**ZEAMMB73_Zm00001d053776 (Aldehyde dehydrogenase), Zea mays**

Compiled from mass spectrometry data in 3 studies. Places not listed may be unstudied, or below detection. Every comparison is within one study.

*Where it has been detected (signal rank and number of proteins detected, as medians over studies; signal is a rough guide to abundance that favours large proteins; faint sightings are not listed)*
• leaf; no. 1000 of 1700 (1 study)
• root; no. 1200 of 2200 (1 study)

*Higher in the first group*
• leaves of popcorn maize seedlings of the osmotic-sensitive inbred line 1877-3 | PEG osmotic stress vs control in sensitive line | 2.3× (n=3)